mvd, Diphosphomevalonate decarboxylase in Danio rerio

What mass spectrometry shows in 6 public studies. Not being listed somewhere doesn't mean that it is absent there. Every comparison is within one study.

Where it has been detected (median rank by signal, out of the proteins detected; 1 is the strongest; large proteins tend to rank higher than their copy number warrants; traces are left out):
  liver  no. 1200 of 5200 (1 study)
  PAC2 cells  no. 1500 of 6400 (1 study)
  sperm  no. 1900 of 4700 (1 study)
  embryo  no. 2800 of 5700 (2 studies, 1800 to 3800)
  larval trunk  no. 3100 of 5700 (1 study)

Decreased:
  day 28 (late stationary phase) vs day 4 (early exponential phase), in zebrafish PAC2 embryonic cell line cultured cells: 3.3-fold (n=3)